## HVO_B0087 (homolog to mandelate racemase / homolog to muconate lactonizing enzyme), Haloferax volcanii

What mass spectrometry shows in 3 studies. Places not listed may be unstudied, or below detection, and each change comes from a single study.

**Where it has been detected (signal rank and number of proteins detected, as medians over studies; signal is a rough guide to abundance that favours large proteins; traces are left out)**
cultured cells; #790 of 2100 (2 studies, 750 to 830)

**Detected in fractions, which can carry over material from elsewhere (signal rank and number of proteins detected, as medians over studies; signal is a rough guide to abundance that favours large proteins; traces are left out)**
cultured cells, soluble fraction; #260 of 2200 (1 study)
cultured cells, membranes; #450 of 2200 (1 study)